# ARHGAP45 interaction partners in human Jurkat T cells after 2 min of anti-CD3 stimulation

ARHGAP45, also called HMHA1, is a GTPase-activating protein that switches off the small GTPase RhoA and is expressed mainly in blood cells. In an ARHGAP45-knockout Jurkat T-cell line, a One-Strep-tagged version of the protein was re-expressed from a safe-harbour locus, and the cells were stimulated through the T-cell receptor with anti-CD3 antibody for 2 minutes. The tagged protein and its partners were captured on Strep-Tactin beads and eluted with biotin. Untagged wild-type Jurkat cells treated the same way served as the background control.

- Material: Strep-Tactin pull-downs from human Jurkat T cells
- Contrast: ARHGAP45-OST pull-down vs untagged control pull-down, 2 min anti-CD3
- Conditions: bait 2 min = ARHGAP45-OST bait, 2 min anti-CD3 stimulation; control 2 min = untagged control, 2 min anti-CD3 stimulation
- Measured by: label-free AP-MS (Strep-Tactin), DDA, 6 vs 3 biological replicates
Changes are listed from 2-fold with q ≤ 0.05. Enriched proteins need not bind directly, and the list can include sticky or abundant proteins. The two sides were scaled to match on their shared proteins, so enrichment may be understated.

Of 984 proteins compared, 3 were enriched.

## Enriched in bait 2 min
ARHGAP45: 26000×, 6/6 agree, q=0.0001; TNKS: 16×, 4/4 agree, q=0.05.

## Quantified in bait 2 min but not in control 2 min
TNKS2: 5/6 replicates.

Besides the bait, the proteins passing the enrichment test are the two tankyrases, poly(ADP-ribose) polymerases that bind partner proteins through ankyrin-repeat domains. The tagged line is a single knockout clone with the tagged gene put back, compared against parental cells, so clone-specific background cannot be fully excluded. The six bait runs are duplicate mass-spectrometry injections of three biological replicates, not six independent samples.